Title: CASKIN2 (CASK interacting protein 2), Chlorocebus sabaeus

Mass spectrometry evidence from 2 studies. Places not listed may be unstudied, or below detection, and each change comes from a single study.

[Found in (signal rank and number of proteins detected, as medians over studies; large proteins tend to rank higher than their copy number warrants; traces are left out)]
Vero E6 cells (Chlorocebus sabaeus with Severe acute respiratory syndrome coronavirus 2): no. 3500 of 6100 (1 study)
Vero E6 cells: no. 3700 of 6100 (1 study)
COS-7 cells: no. 5400 of 7900 (1 study)